## Rattus norvegicus Ddx31, ATP-dependent RNA helicase

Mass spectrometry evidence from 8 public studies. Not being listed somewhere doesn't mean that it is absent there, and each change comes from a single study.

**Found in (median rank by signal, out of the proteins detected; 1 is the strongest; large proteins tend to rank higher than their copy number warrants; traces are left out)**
* heart primordium: no. 2200 of 7200 (1 study)
* INS-1E cells: no. 3300 of 10000 (1 study)
* primitive heart tube: no. 3000 of 7100 (1 study)
* RCS cells: no. 2200 of 3400 (1 study)
* cultured neuronal cells: no. 3900 of 6300 (1 study)
* neurointermediate lobe of pituitary: no. 4600 of 6800 (1 study)

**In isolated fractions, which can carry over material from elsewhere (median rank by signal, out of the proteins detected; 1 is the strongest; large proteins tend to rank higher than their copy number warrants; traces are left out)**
* INS-1E cells, nucleus: no. 1100 of 9300 (1 study)
* INS-1E cells, membranes: no. 2200 of 9300 (1 study)

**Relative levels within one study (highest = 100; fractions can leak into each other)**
* fractions of INS-1E cells: nucleus 100, membranes 28, whole 17, cytoplasm 3

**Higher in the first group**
* bile acid diet (1% w/w, 10 days) vs control diet — colonic epithelial cells isolated from male Wistar Munich rats — 1.5-fold (n=5)
* Tbx18 transduction vs GFP transduction — neonatal rat ventricular myocytes in culture — 1.4-fold (n=5)

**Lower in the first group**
* 3 days of differentiation vs undifferentiated myoblasts — membrane-enriched fraction of rat L6 myoblast cell line differentiated into myotubes — 1.3-fold (n=3)

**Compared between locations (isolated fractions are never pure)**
* cytoplasm vs total lysate — Rattus norvegicus INS-1E cells — 8.5-fold lower (n=3)
* nucleus vs total lysate — Rattus norvegicus INS-1E cells — 5.7-fold higher (n=3)